**Oryza sativa LOC_Os03g21550 Eukaryotic translation initiation factor 2 subunit beta**

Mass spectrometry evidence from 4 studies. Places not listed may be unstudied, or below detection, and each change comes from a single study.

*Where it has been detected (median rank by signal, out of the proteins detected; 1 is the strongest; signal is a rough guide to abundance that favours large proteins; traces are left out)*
  leaf; no. 1100 of 6200 (3 studies, 960 to 3200)
  shoot (Oryza sativa with Rhizoctonia solani); no. 1400 of 4300 (1 study)
  shoot; no. 1500 of 4300 (1 study)
  leaf (Oryza sativa with Magnaporthe oryzae); no. 1500 of 2300 (1 study)

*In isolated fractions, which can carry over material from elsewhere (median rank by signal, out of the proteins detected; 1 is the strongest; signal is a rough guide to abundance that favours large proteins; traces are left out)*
  shoot, extracellular vesicles; no. 1100 of 3900 (1 study)